## Mus musculus NRG2 (Pro-neuregulin-2, membrane-bound isoform)

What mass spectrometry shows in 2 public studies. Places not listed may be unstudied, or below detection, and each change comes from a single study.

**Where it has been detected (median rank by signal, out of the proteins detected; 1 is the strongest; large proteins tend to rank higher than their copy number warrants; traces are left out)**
striatum — rank 4800 of 7700 (2 studies, 3600 to 6000)

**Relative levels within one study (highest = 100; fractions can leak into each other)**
cerebellum 100, tectum 46, septum 39, olfactory bulb 36, down to striatum 27

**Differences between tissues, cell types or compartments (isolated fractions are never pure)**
cerebellum vs frontal cortex [Mus musculus]: 2.8x higher (n=8)